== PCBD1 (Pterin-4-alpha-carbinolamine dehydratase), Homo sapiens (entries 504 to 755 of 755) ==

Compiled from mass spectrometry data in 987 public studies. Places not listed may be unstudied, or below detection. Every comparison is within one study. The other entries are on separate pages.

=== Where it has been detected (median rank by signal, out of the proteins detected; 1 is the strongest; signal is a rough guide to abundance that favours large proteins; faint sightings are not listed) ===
- tumor | rank 3600 of 6200 (1 study)
- temporal cortex | rank 3300 of 5300 (1 study)
- astrocytes (Homo sapiens with Human immunodeficiency virus 1 with Severe acute respiratory syndrome coronavirus 2) | rank 3400 of 5600 (1 study)
- endothelial cells | rank 3000 of 4300 (1 study)
- MRC-5 cells | rank 3500 of 5900 (1 study)
- MEG-01 cells | rank 3900 of 7300 (2 studies, 3000 to 4900)
- iPSC-derived dopaminergic neurons | rank 4300 of 8800 (1 study)
- GAMG cells | rank 3900 of 7000 (2 studies, 3700 to 4100)
- A375 cells | rank 3700 of 6300 (6 studies, 2600 to 6300)
- Panc 10.05 cells | rank 3500 of 5500 (1 study)
- SNU-423 cells | rank 3800 of 6600 (1 study)
- SKM-1 cells | rank 3700 of 6000 (1 study)
- iPSC-derived cortical neurons | rank 3500 of 5500 (2 studies, 3200 to 3800)
- T-ALL cells | rank 4100 of 7500 (1 study)
- organotypic epidermis | rank 3900 of 6700 (1 study)
- Hep3B2.1-7 cells | rank 4000 of 6600 (1 study)
- osteoblasts | rank 4100 of 7100 (1 study)
- KM12 cells | rank 4000 of 6700 (1 study)
- LP-1 cells | rank 4500 of 8100 (1 study)
- AML blasts | rank 3800 of 5800 (2 studies, 3200 to 4300)
- SIG-M5 cells | rank 3800 of 5800 (1 study)
- AC16 cells | rank 4000 of 6500 (2 studies, 3900 to 4200)
- A673 cells | rank 3900 of 5900 (2 studies, 3600 to 4200)
- Ewing sarcoma cells | rank 4300 of 7300 (1 study)
- MD55A3 cells | rank 4500 of 7700 (1 study)
- embryonic stem cells | rank 4400 of 7200 (3 studies, 2000 to 5500)
- PLB-985 cells | rank 4000 of 5900 (1 study)
- OCI-AML5 cells | rank 4000 of 5900 (1 study)
- SET-2 cells | rank 4000 of 5900 (1 study)
- ME-1 cells | rank 4000 of 5800 (1 study)
- iPSC-derived cardiac cells | rank 4400 of 6800 (1 study)
- WM239A cells | rank 4500 of 7200 (1 study)
- UT-7 cells | rank 4100 of 5900 (1 study)
- iPSC-derived neural cells | rank 4900 of 8300 (1 study)
- osteosarcoma cells | rank 4500 of 7100 (1 study)
- iPSC-derived neurons | rank 4700 of 7600 (2 studies, 3600 to 5700)
- IMR-90 cells | rank 4600 of 7500 (1 study)
- SU.86.86 cells | rank 4800 of 7900 (1 study)
- pericytes | rank 4400 of 6500 (1 study)
- MCF7 and T47D cells | rank 4700 of 7400 (1 study)
- SK-MEL-28 cells | rank 5700 of 11000 (1 study)
- MEL202 R625G-DEG cells | rank 4900 of 7900 (1 study)
- CD8+ CAR-T cells | rank 4400 of 6400 (1 study)
- urothelial cells (Homo sapiens with BK polyomavirus) | rank 4900 of 7500 (1 study)
- trophectoderm-like cells | rank 5300 of 8600 (1 study)
- KBM-7 cells | rank 5000 of 7500 (1 study)
- cultured breast cell line | rank 4800 of 6900 (1 study)
- HFFF-TERT fibroblasts (Homo sapiens with human cytomegalovirus) | rank 4900 of 7300 (1 study)
- urothelial cells | rank 5000 of 7500 (1 study)
- D283 Med cells | rank 5900 of 9600 (1 study)
- head and neck squamous cell carcinoma tumor | rank 6000 of 9200 (1 study)
- JJN-3 cells | rank 5800 of 8400 (1 study)

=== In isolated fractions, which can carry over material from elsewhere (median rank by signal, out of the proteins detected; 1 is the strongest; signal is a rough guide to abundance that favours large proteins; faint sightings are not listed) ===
- SW480 cells, culture medium | rank 97 of 5100 (1 study)
- Capan-2 cells, culture medium | rank 71 of 560 (1 study)
- LS1034 cells, culture medium | rank 240 of 5700 (1 study)
- liver, RIPA-soluble fraction | rank 190 of 2200 (1 study)
- seminal plasma, extracellular vesicles | rank 240 of 2200 (1 study)
- amniotic epithelial cells, culture medium | rank 220 of 890 (1 study)
- Caco-2 cells, culture medium | rank 370 of 2200 (1 study)
- brain microvascular endothelial cells, culture medium | rank 330 of 1700 (1 study)
- amniotic mesenchymal stem cells, culture medium | rank 260 of 970 (1 study)
- COLO 205 cells, culture medium | rank 410 of 2200 (1 study)
- MIA PaCa-2 cells, culture medium | rank 450 of 2600 (2 studies, 430 to 470)
- LoVo cells, culture medium | rank 420 of 2100 (1 study)
- MHCC97L cells, culture medium | rank 310 of 1100 (1 study)
- neuroblastoma tumoroids, culture medium | rank 340 of 1200 (1 study)
- HCT116 cells, culture medium | rank 480 of 2400 (1 study)
- iPSC-derived motor neurons, synaptosomes | rank 580 of 3300 (1 study)
- lung, soluble fraction | rank 500 of 2300 (1 study)
- AGS cells, extracellular vesicles | rank 410 of 1400 (1 study)
- MIA PaCa-2 cells, soluble fraction | rank 500 of 2000 (1 study)
- HT-29 cells, culture medium | rank 520 of 2200 (1 study)
- iPSC-derived cardiomyocytes, culture medium | rank 440 of 1500 (1 study)
- AGS cells, extracellular vesicles (Homo sapiens with Helicobacter pylori) | rank 470 of 1600 (1 study)
- colorectal cancer organoids, culture medium | rank 730 of 3700 (1 study)
- urine, extracellular vesicles | rank 510 of 1700 (1 study)
- retina, lysis buffer extract | rank 860 of 4400 (1 study)
- umbilical vein endothelial cells, mitochondria (Homo sapiens with Acinetobacter baumannii) | rank 650 of 2600 (1 study)
- amniotic fluid, extracellular vesicles | rank 780 of 3400 (1 study)
- HEK293 cells, soluble fraction | rank 950 of 4300 (1 study)
- hippocampus, lysis buffer extract | rank 950 of 4300 (1 study)
- HEK293F cells, cytoplasm | rank 1100 of 5700 (1 study)
- HCT116 cells, cytoplasm | rank 840 of 3000 (2 studies, 780 to 910)
- angular gyrus, sarkosyl-insoluble fraction | rank 1000 of 4000 (1 study)
- neuroblastoma xenograft, plasma membrane | rank 1100 of 4400 (1 study)
- iPSC-derived astrocytes, extracellular vesicles | rank 1100 of 3600 (1 study)
- MDA-MB-231 cells, cytosol | rank 1200 of 4200 (1 study)
- NGP cells, plasma membrane | rank 1500 of 5500 (1 study)
- retina, RIPA buffer extract | rank 1300 of 4600 (1 study)
- NBL-S cells, plasma membrane | rank 1400 of 4800 (1 study)
- A549 cells, late endosomes (Homo sapiens with Influenza A virus) | rank 2100 of 7200 (1 study)

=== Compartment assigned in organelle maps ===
- cytosol | U2OS cells, Flp-In 293 cells, HEK293 cells, SGBS adipocytes, SGBS preadipocytes, iNeurons, A549 cells

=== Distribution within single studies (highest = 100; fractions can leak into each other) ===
- autonomic ganglia cancer cell lines 100, biliary tract cancer cell lines 99, prostate cancer cell lines 97, kidney cancer cell lines 82, down to upper aerodigestive tract cancer cell lines 17
- SK-BR-3 cells 100, MCF7 cells 62, HCC70 cells 61, HCC1569 cells 60, down to HCC1187 cells 38
- CAL-51 cells 100, MCF7 cells 56, BT-20 cells 50, HCC38 cells 46, down to MDA-MB-157 cells 32
- HCC2157 cells 100, SUM185PE cells 46, MDA-MB-453 cells 40, HCC1937 cells 32, down to HCC1599 cells 26
- hepatocytes 100, Kupffer cells 2, liver sinusoidal endothelial cells 2, hepatic stellate cells 1
- HT-29 cells 100, RKO cells 93, induced pluripotent stem cells 16
- MM1 cells 100, RS4;11 cells 95, Mono-Mac-6 cells 51, SD-1 cells 49, down to KG-1 cells 9
- SH-4 cells 100, SK-MEL-1 cells 36, G-361 cells 23, RPMI-7951 cells 18, down to A375 cells 15
- CCRF-SB cells 100, TALL-104 cells 86, TANOUE cells 84, LC4-1 cells 82, down to COG-LL-394h cells 14
- TT cells 100, COR-L24 cells 88, KYSE-270 cells 13, SU.86.86 cells 7
- MKN cells 100, NUGC cells 59, HFE cells 14
- HEK293T cells 100, SK-N-AS cells 47, CAL-33 cells 30, Jurkat cells 18
- PH5CH hepatocytes 100, HLE cells 86, HuH-1 cells 75, HuH-6 cells 49, down to SNU-182 cells 17
- NCI-H2030 cells 100, MCF7 cells 61, A431 cells 52, BLM cells 37, down to Jurkat cells 10
- colorectal cancer cell lines culture medium 100, lung cancer cell lines culture medium 80, pancreatic cancer cell lines culture medium 70, cancer-associated fibroblasts culture medium 54
- AsPC-1 cells 100, MIA PaCa-2 cells 69, PANC-1 cells 64, Panc 10.05 cells 44, down to SW1990 cells 18
- PH5CH cells 100, HLE cells 87, PH5CM-LTb1 cells 83, PH5CH-LTm cells 83, down to SNU-182 cells 17
- NCI-H1437 cells culture medium 100, NCI-H23 cells culture medium 56, NCI-H1975 cells culture medium 42
- PANC-1 cells 100, PANC-1 and stellate cell co-culture 86
- OVSAHO cells 100, IGROV1 cells 79, SK-OV-3 cells 59, CaOV3 cells 47, down to NIH:OVCAR-3 cells 23
- fractions of neural stem cells: cytosol 100, whole 87, nucleus 30
- fractions of HEK293T cells: whole 100, microsomes 60, REEP5-positive ER membrane vesicles 43

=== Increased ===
- human 22Rv1 prostate cancer cells vs human RWPE-1 benign prostate epithelial cells; 22Rv1 prostate cancer cells vs benign RWPE-1 cells, both in MEM: 4.5-fold (n=3)
- human A375 melanoma cells; gemcitabine (20 nM, 24 h) vs untreated: 2-fold (n=3)
- human ASC/TERT1 adipose-derived mesenchymal stem cells carrying an empty vector; osteogenic induction for 14 days vs growth medium (day 0), mock control cells: 1.9-fold (n=3)
- primary B cells isolated from human peripheral blood and cultured; EBV infection (7 days) vs uninfected: 2.1-fold (n=3)
- primary B cells isolated from human peripheral blood and cultured; EBV infection (14 days) vs uninfected: 1.9-fold (n=3)
- primary B cells isolated from human peripheral blood and cultured; EBV infection (28 days) vs uninfected: 2.1-fold (n=3)
- human BT-549 breast cancer cells vs human MCF-10A breast epithelial cells; BT-549 triple-negative breast cancer cells vs non-tumorigenic MCF-10A cells: 1.7-fold (n=9)
- human Calu-3 cells; SARS-CoV-2 infection (24 h) vs mock: 1.8-fold (n=3)
- human CHLA-25 Ewing sarcoma cells with doxycycline-inducible EWSR1-ERG shRNA; doxycycline-induced EWSR1-ERG knockdown vs untreated: 2.7-fold (n=3)
- normal human dermal fibroblasts cultured in vitro; conversion into adipocyte-like cells vs non-converted fibroblasts: 2.6-fold (n=6)
- adipocytes differentiated in culture from stromal vascular fraction cells of human subcutaneous adipose tissue; rosiglitazone vs solvent control: 2.5-fold (n=7)
- esophageal biopsies from humans; Barrett's esophagus vs normal esophagus: 2.8-fold (n=5)
- human EW-22 Ewing sarcoma cells with doxycycline-inducible EWSR1-FLI1 shRNA; doxycycline-induced EWSR1-FLI1 knockdown vs untreated: 1.6-fold (n=3)
- human EW-3 Ewing sarcoma cells with doxycycline-inducible EWSR1-ERG shRNA; doxycycline-induced EWSR1-ERG knockdown vs untreated: 1.8-fold (n=3)
- human HCC827 lung adenocarcinoma cells; gefitinib-resistant HCC827/GR vs parental HCC827: 1.7-fold (n=3)
- human HEK293T cells; MLN4924 (2 µM, 24 h) vs DMSO: 1.7-fold (n=3)
- human HEK293T cells; chronic heat stress 39 °C for 4 days vs 37 °C, Hsp90α knockout: 1.6-fold (n=3)
- hepatic progenitor cells (day 9 of differentiation) derived from human embryonic stem cells; HNF4A DNA-binding domain deletion vs wild type, at day 9: 2-fold (n=4)
- immature hepatocytes (day 16 of differentiation) derived from human embryonic stem cells; HNF4A DNA-binding domain deletion vs wild type, at day 16: 2.3-fold (n=4)
- human hTERT RPE-1 retinal pigment epithelial cells; ionizing radiation-induced senescence vs proliferating cells: 2.5-fold (n=4)
- proliferative early-passage human IMR90 lung fibroblasts; DMAG-17 (3 days) vs untreated: 1.9-fold (n=3)
- human hiPSC-derived Ngn2-induced neurons vs human hiPSCs; Ngn2-induced neurons (18 days) vs hiPSCs: 3.6-fold (n=2)
- H9 human embryonic stem cells differentiating into induced neurons by NGN2 induction; day 6 vs day 0 of neuronal differentiation: 1.4-fold (n=2)
- human iPSC-derived cells carrying doxycycline-inducible NGN2, cultured feeder-free; day 14 of neuronal induction vs undifferentiated iPSCs: 1.7-fold (n=3)
- human iPSC-derived cardiomyocytes; day 60 vs day 5 of maturation, wild type: 7.1-fold (n=3)
- human induced pluripotent stem cells differentiated into keratinocytes in culture; day 17 of differentiation vs day 0: 1.6-fold (n=5)
- human Ff-I01 iPSCs differentiated into hepatocyte-like cells in 2D culture; day 4 of differentiation vs day 0 iPSCs: 2-fold (n=2)
- human Ff-I01 iPSCs differentiated into hepatocyte-like cells in 2D culture; day 7 of differentiation vs day 0 iPSCs: 2.9-fold (n=3)
- human Ff-I01 iPSCs differentiated into hepatocyte-like cells in 2D culture; day 9 of differentiation vs day 0 iPSCs: 7.8-fold (n=3)
- human Ff-I01 iPSCs differentiated into hepatocyte-like cells in 2D culture; day 11 of differentiation vs day 0 iPSCs: 8-fold (n=3); this study has 3 more such comparisons
- lysosomes isolated by Lyso-IP from human K562 CRISPRi cells (total lysosomal extract); ATP6V1E1 knockdown vs non-targeting control: 1.9-fold (n=3)
- human LNCaP prostate cancer cells grown in 2D culture; apalutamide-resistant vs parental: 2-fold (n=3)
- human LNCaP prostate cancer cells vs human RWPE-1 benign prostate epithelial cells; LNCaP prostate cancer cells vs benign RWPE-1 cells, both in MEM: 4.3-fold (n=3)
- surgically resected lung tissue from lung adenocarcinoma patients; lung adenocarcinoma vs matched adjacent normal lung: 1.8-fold (n=22)
- monocyte-derived myeloid cells from healthy human blood donors vs monocytes from healthy human blood donors; M2 macrophages vs monocytes: 3-fold (n=3)
- human MCF7 breast cancer cells; tamoxifen-resistant (TAMR) vs parental, both serum-starved and unstimulated: 1.6-fold (n=3)
- human MCF7 breast cancer cells; tamoxifen-resistant (TAMR) cells with 4-hydroxytamoxifen vs parental cells in normal medium: 1.5-fold (n=3)
- human MDA-MB-231 breast cancer cells; palbociclib (7 days) vs DMSO, in serum-containing medium: 1.7-fold (n=2)
- human MDA-MB-231 breast cancer cells; palbociclib (7 days) vs DMSO, serum-free medium for the last 24 h: 1.9-fold (n=3)
- serum-free culture medium of human MDA-MB-231 breast cancer cells; palbociclib (7 days) vs DMSO: 1.4-fold (n=3)
- human MDA-MB-231 breast cancer cells vs human MCF-10A breast epithelial cells; MDA-MB-231 triple-negative breast cancer cells vs non-tumorigenic MCF-10A cells: 1.5-fold (n=9)
- WHO grade I meningioma tumour tissue from patients; formalin-fixed paraffin-embedded vs fresh frozen preservation: 3.7-fold (n=8)
- human MM.1S multiple myeloma cells; pomalidomide (24 h) vs DMSO: 1.6-fold (n=2)
- human MM.1S multiple myeloma cells; YKL-06-102 (24 h) vs DMSO: 2.2-fold (n=2)
- human MO3.13 oligodendroglial cell line; PMA vs untreated: 1.6-fold (n=3)
- primary human monocyte-derived macrophages differentiated in vitro from blood CD14+ monocytes; M2a (M-CSF, then IL-4 and IL-13) vs M1 (GM-CSF, then LPS and IFN-γ): 3.9-fold (n=4)
- primary human monocyte-derived macrophages differentiated in vitro from blood CD14+ monocytes; M2c (M-CSF, then IL-10) vs M1 (GM-CSF, then LPS and IFN-γ): 5-fold (n=4)
- primary human myotubes differentiated in culture from skeletal muscle myoblasts in serum-free medium; day 10 vs day 1 of differentiation, without IGF1: 1.8-fold (n=4)
- primary human myotubes differentiated in culture from skeletal muscle myoblasts in serum-free medium; day 10 vs day 1 of differentiation, with IGF1: 1.8-fold (n=4)
- neural progenitor cells differentiated from human induced pluripotent stem cells vs human induced pluripotent stem cells; neural progenitor cells vs pluripotent stem cells: 4.9-fold (n=6)
- human OCI-Ly18 diffuse large B cell lymphoma cells; DOT1L inhibitor plus EZH2 inhibitor vs DMSO: 1.6-fold (n=4)
- human PANC-1 pancreatic cancer cells; RMC-7977 (168 h) vs DMSO: 1.9-fold (n=3)
- human PC3 prostate cancer cells vs human RWPE-1 benign prostate epithelial cells; PC3 prostate cancer cells vs benign RWPE-1 cells, both in MEM: 4.1-fold (n=3)
- human ReNcell neural stem cells differentiated into neurons; day 3 vs day 0 of neuronal induction, 2D culture: 1.4-fold (n=2)
- human ReNcell neural stem cells differentiated into neurons; day 8 vs day 0 of neuronal induction, 2D culture: 1.6-fold (n=2)
- human ReNcell neural stem cells differentiated into neurons; day 18 vs day 0 of neuronal induction, 2D culture: 2.1-fold (n=2)
- human RH-1 Ewing sarcoma cells with doxycycline-inducible EWSR1-FLI1 shRNA; doxycycline-induced EWSR1-FLI1 knockdown vs untreated: 1.7-fold (n=3)
- in vitro differentiated human SGBS adipocytes; 10 µM TBBPA vs DMSO (8 days): 2.3-fold (n=4)
- in vitro differentiated human SGBS adipocytes; 10 µM TBBPS vs DMSO (8 days): 2.8-fold (n=4)
- in vitro differentiated human SGBS adipocytes; 10 µM TCBPA vs DMSO (8 days): 1.5-fold (n=4)
- human SH-SY5Y neuroblastoma cells; differentiated vs undifferentiated, wild type: 1.8-fold (n=3)
- human SH-SY5Y neuroblastoma cells infected with Trypanosoma cruzi; ST8Sia2 siRNA silencing vs transfection reagent alone, both infected with T. cruzi: 3.4-fold (n=3)
- human SH-SY5Y neuroblastoma cells; differentiation for 10 days vs undifferentiated, wild type: 2.6-fold (n=3)
- skin tape strips from adults with moderate-to-severe atopic dermatitis, abrocitinib arm; abrocitinib 4 weeks vs before treatment, lesional skin: 1.9-fold (n=11)
- human SUM159 breast cancer cells; MZ1-resistant vs parental: 2-fold (n=4)
- human SW620 colorectal adenocarcinoma cells vs human SW480 colorectal adenocarcinoma cells; SW620 vs SW480 cells: 1.9-fold (n=3)
- post-mortem middle temporal lobe grey matter from human donors; early-onset Alzheimer's disease vs age-matched cognitively unimpaired younger controls: 2.6-fold (n=11)
- post-mortem middle temporal lobe grey matter from human donors; late-onset Alzheimer's disease vs age-matched cognitively unimpaired older controls: 1.8-fold (n=31)
- PMA-differentiated human THP-1 macrophages vs human THP-1 cells; PMA-differentiated M0 macrophages vs undifferentiated THP-1 monocytes: 2.1-fold (n=3)
- human naive pluripotent stem cells differentiated in 2D culture toward trophectoderm; 2% DMSO vs N2B27 medium without DMSO: 1.7-fold
- human UM-Chor1 chordoma cells expressing Cas9; TBXT-inhibiting DARPin D4 vs control DARPin E3_5, both with non-targeting sgRNA: 3.3-fold (n=3)
- human WaGa Merkel cell carcinoma cells; TA shRNA knockdown vs wild type (10 days): 2-fold (n=3)
- human WERI-RB1 retinoblastoma cells; etoposide-resistant WERI-ETOR vs parental WERI-RB1: 1.6-fold (n=5)

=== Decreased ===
- human A1847 ovarian cancer cells; thalidomide-degrader-resistant vs parental: 2.5-fold (n=4)
- 10-week cortical organoids differentiated from human induced pluripotent stem cells vs human induced pluripotent stem cells (UCLiOO017-A-1 line); cortical organoids (BrainPhys medium) vs undifferentiated iPSCs: 2.5-fold (n=3)
- cultured human cells; FBL knockdown vs scrambled control, 96 h: 1.4-fold (n=3)
- microdissected parenchymal regions of pancreas from pancreatic ductal adenocarcinoma patients; neoplastic parenchyma vs histologically healthy acinar parenchyma: 1.5-fold (n=9)
- human HCCLM3 hepatocellular carcinoma cells; TGFB1 (10 ng/mL, 48 h) vs untreated: 1.9-fold (n=3)
- human HCT116 colorectal cancer cells; BRG1 knockout after 8 months vs early time point: 1.3-fold (n=2)
- 3D spheroids of primary human hepatocytes; serum-free substitute vs fetal bovine serum at seeding, 1 week culture: 1.6-fold (n=4)
- human HFFF-TERT fibroblasts; MG132 (from 2 h after infection) vs no MG132, in vaccinia virus infection at 12 h: 1.4-fold (n=3)
- human HT-29 colorectal adenocarcinoma cells; 50 µM mitragynine (24 h) vs DMSO vehicle: 2-fold (n=5)
- H9 human embryonic stem cells differentiating into induced neurons by NGN2 induction; day 1 vs day 0 of neuronal differentiation: 1.4-fold (n=2)
- human induced pluripotent stem cells 201B7 vs human dermal fibroblasts HDF1388 in culture; iPSC 201B7 vs parental dermal fibroblasts: 1.6-fold (n=3)
- infrarenal abdominal aorta tissue from human adults; aneurysm tissue without thrombus vs control aorta: 3.4-fold (n=5)
- human Jurkat T cells; activation for 18 h vs unstimulated: 1.7-fold (n=3)
- human K029A melanoma cells; chronic BRAF-inhibitor resistant vs parental, both DMSO-treated: 2-fold (n=3)
- adjacent non-tumour kidney tissue from patients with chromophobe renal cell carcinoma; chromophobe renal cell carcinoma tumour vs adjacent healthy kidney tissue: 1.8-fold (n=10)
- human KM-12 colorectal cancer cells; 100 nM CG-428 (2 h) vs DMSO: 1.6-fold (n=3)
- liver tissue from patients with hepatocellular carcinoma; hepatocellular carcinoma tumor vs adjacent non-tumor tissue: 2.3-fold (n=124)
- formalin-fixed paraffin-embedded liver tissue from patients with hepatocellular carcinoma; lymphocyte-rich hepatocellular carcinoma vs adjacent normal tissue: 2.7-fold (n=13)
- immune cell-depleted cell pellets (tumor, hepatocyte and stromal cells) from liver tissue of patients with hepatocellular carcinoma; hepatocellular carcinoma tumor vs adjacent non-tumorous liver: 1.8-fold (n=29)
- RIPA-soluble protein fraction of human liver tissue; severe alcohol-related hepatitis vs healthy liver: 2.4-fold (n=11)
- RIPA-soluble protein fraction of human liver tissue; alcohol-related cirrhosis vs healthy liver: 1.6-fold (n=11)
- airway cells laser-microdissected from human lung tissue sections; fibrotic honeycomb airways vs non-fibrotic control airways: 1.7-fold (n=6)
- early-stage non-small cell lung cancer tumours; squamous cell carcinoma vs adenocarcinoma: 1.5-fold (n=32)
- early-stage non-small cell lung cancer tumours; large cell neuroendocrine carcinoma vs adenocarcinoma: 1.4-fold (n=10)
- human MCF10A cells; TGF-β1 (10 days) vs untreated: 1.5-fold (n=2)
- human MCF7 breast cancer cells; co-culture with MDA-MB-231 cells (24 h, Transwell) vs culture alone: 1.4-fold (n=3)
- human MCF-7 breast cancer cells FACS-sorted from 3D spheroids; co-culture with neural progenitor cells vs spheroids alone: 3.8-fold (n=4)
- monocyte-derived myeloid cells from healthy human blood donors; CAF-induced MDSC vs immature dendritic cells: 2.9-fold (n=3)
- culture supernatant of human N/TERT keratinocytes grown on fibronectin; HPV8-E7 wild type vs empty vector: 2.9-fold (n=6)
- formalin-fixed paraffin-embedded pancreas tissue from people; pancreatic ductal adenocarcinoma vs normal: 3.4-fold (n=9)
- pancreatic cells differentiated in vitro from human embryonic stem cell line HUES8; day 59 duct-like organoids vs day 13 pancreatic progenitors: 2-fold (n=3)
- human PaTu-8902 pancreatic cancer cells; 500 nM brequinar (7 days) vs DMSO: 1.6-fold (n=3)
- full-thickness skin biopsies from leg wounds of healthy older adults; 2 days after wounding vs 1 day after wounding: 1.3-fold (n=14)
- full-thickness skin biopsies from leg wounds of healthy older adults; 7 days after wounding vs 1 day after wounding: 2-fold (n=14)
- human SKOV3-IP1 ovarian cancer cells; 500 nM decitabine vs untreated: 2.7-fold (n=3)
- human U-2 OS osteosarcoma cells; CPSF6 knockdown vs non-silencing control, both at 39 °C: 1.5-fold (n=4)

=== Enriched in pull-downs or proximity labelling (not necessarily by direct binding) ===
- streptavidin pull-downs of probe-labelled HEK293 cell lysate; alkyne probe ABP816 pull-down vs DMSO: quantified only in Probe ABP816 (n=3)
- pull-downs from the nuclear fraction of DSP-crosslinked human HEK293-F cells; anti-CCT3 IP vs mock IgG IP, nuclear fraction: quantified only in nucleus CCT3 (n=4)

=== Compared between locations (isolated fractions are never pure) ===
- Homo sapiens A549 cells; late vs early endosomes, infected without amphotericin B: 2.6-fold higher (n=3)
- extracellular vesicles isolated by density gradient from postmortem brain tissue of individuals with Alzheimer's disease; density fraction 4 (endo-lysosomal-enriched EVs) vs fraction 1 (plasma membrane-enriched EVs): 2.2-fold lower (n=8)
- archival FFPE triple-negative breast cancer tissue, laser-microdissected cellular neighborhoods; immune-enriched vs tumor-enriched cellular neighborhood: 1.7-fold higher (n=4)
- Homo sapiens culture medium; CAF secretome vs colorectal cancer cell secretome: 1.7-fold lower (n=9)
- Homo sapiens; cancer-associated fibroblasts vs cancer cell lines: 4.2-fold lower (n=3)
- Homo sapiens CD4+ T cells; nucleus vs cytosol, resting cells: 2.6-fold lower (n=3)
- Homo sapiens CD4+ T cells; membrane/organelle fraction vs cytosol, resting cells: 2.2-fold lower (n=3)
- conditioned medium of human DiFi colorectal cancer cells; supermeres vs extracellular vesicle pellet, 2D culture: quantified only in Supermere 2D (n=3)
- Homo sapiens; fibroblasts vs iPSCs: 1.5-fold higher (n=3)
- Homo sapiens; HCT116 vs HCT15 cells, both with BSA vehicle: 1.5-fold lower (n=6)
- Homo sapiens HEK293F cells; nuclear fraction vs cytoplasmic fraction: 3.4-fold lower (n=4)
- human HEK293T cells expressing cleavable epitope-tagged REEP5; microsomes vs cell lysate: 1.8-fold lower (n=3)
- Homo sapiens; hepatic stellate cells vs hepatocytes: 130-fold lower (n=3)
- Homo sapiens; HepG2 cells vs PH5CH hepatocytes: 2.7-fold lower (n=3)
- Homo sapiens; HT-29 cells vs iPSCs: 6.1-fold higher (n=3)
- Homo sapiens; KURAMOCHI vs OVSAHO cells: 3.2-fold lower (n=6)
- Homo sapiens; KURAMOCHI vs CAOV3 cells: 1.6-fold lower (n=6)
- Homo sapiens; liver sinusoidal endothelial cells vs hepatocytes: 26-fold lower (n=3)
- human neural stem cells; nucleus vs whole cell input: 2.7-fold lower (n=4)
- human neural stem cells; nucleus vs cytosol: 3.3-fold lower (n=4)
- Homo sapiens; hSYN1::dTomato+ neurons vs SOX2::EGFP+ progenitors at day 60: 1.5-fold lower (n=3)
- Homo sapiens; hSYN1::dTomato+ neurons vs SOX2::EGFP+ progenitors at day 90: 1.9-fold lower (n=3)
- Homo sapiens; PC3 vs 22RV1 cells, both vehicle controls in full medium: 1.7-fold lower (n=2)
- Homo sapiens; RKO cells vs iPSCs: 5.8-fold higher (n=3)
- Homo sapiens; fibroblast-like synoviocytes vs mesenchymal stromal cells: 2.1-fold higher (n=5)

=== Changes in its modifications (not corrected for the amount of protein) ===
- S9 phosphorylation (P61457): human pancreatic islets from an organ donor; GLP-1 (100 nM) vs buffer with 10 mM glucose: 2-fold lower (n=4)
- S9 phosphorylation (P61457): human SW-480 colorectal adenocarcinoma cells; LB-100 (4 µM, 12 h) vs untreated: 1.7-fold higher (n=4)